== Plasma proteins in gilthead sea bream (Sparus aurata) with high Sparicotyle chrysophrii infection versus unexposed fish ==

Sparicotyle chrysophrii is a blood-feeding monogenean flatworm of the gills of gilthead sea bream and causes sparicotylosis, an endemic disease of Mediterranean aquaculture. Juvenile fish were infected via water from a tank of infected fish, and those carrying more than 100 worms were compared with unexposed fish from the same stock. Albumin-depleted plasma was analysed by SWATH mass spectrometry.

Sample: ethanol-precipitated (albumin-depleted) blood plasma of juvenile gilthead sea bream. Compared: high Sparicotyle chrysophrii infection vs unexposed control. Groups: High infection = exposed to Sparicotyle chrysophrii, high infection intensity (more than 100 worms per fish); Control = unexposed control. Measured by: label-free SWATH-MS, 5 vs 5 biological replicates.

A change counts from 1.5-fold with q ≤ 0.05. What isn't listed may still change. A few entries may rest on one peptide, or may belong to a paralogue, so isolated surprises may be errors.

Of 216 proteins tested, 1 was higher and none lower in “High infection” than in “Control”.

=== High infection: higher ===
id	description	factor
D0VB93	Estrogen-regulated protein	3-fold

An estrogen-regulated protein is higher in heavily infected fish. Control fish were kept in a separate tank, so tank conditions coincide with exposure.